**Uncharacterized protein (ACTR10) in Gallus gallus [F1NG10]**

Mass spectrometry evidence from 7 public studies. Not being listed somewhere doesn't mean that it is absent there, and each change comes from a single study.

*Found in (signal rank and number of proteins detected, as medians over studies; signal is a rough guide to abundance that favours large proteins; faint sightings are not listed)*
  brain: no. 1000 of 6300 (1 study)
  bursa of Fabricius (Gallus gallus with Reticuloendotheliosis virus): no. 2000 of 5600 (1 study)
  midbrain: no. 2200 of 5800 (1 study)
  DT40 cells: no. 2500 of 5100 (2 studies, 1800 to 3100)
  chondrogenic micromass culture: no. 2800 of 5900 (1 study)
  liver: no. 3400 of 5300 (1 study)

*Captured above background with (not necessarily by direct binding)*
  pull-downs of centriolar satellites from sucrose gradient fractions of chicken DT40 cells expressing PCM1-GFP; anti-GFP pull-down of PCM1-GFP vs IgG control pull-down: quantified only in anti-GFP PCM1 (n=5)
  pull-downs of centriolar satellites from sucrose gradient fractions of chicken CEP152 knockout DT40 cells expressing PCM1-GFP; anti-GFP pull-down of PCM1-GFP vs IgG control pull-down, in CEP152 knockout cells: quantified only in anti-GFP PCM1 (n=3)